nlp-77 (DUF148 domain-containing protein), Caenorhabditis elegans [Q17698]

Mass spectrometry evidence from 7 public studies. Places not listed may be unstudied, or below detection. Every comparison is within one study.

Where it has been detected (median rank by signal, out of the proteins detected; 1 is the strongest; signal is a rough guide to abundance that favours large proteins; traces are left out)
* adult worm; #110 of 2100 (1 study)
* young adult; #440 of 3000 (2 studies, 210 to 660)
* intestine; #410 of 2100 (1 study)
* gonad; #480 of 2500 (1 study)
* whole animal; #730 of 4100 (2 studies, 170 to 1300)

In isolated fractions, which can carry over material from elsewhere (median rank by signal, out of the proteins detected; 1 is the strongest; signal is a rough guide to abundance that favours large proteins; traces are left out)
* whole-animal lysate, soluble fraction; #50 of 4000 (1 study)

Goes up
* single whole adult Caenorhabditis elegans worms; adult day 10 vs adult day 1: 2.7x (n=10)
* single whole adult Caenorhabditis elegans worms; adult day 5 vs adult day 1: 3.2x (n=11)

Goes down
* insoluble fraction of lysate from non-synchronized hsp-17 deletion Caenorhabditis elegans heated at 37 °C; added Sip1 vs no added chaperone: 32x (n=4)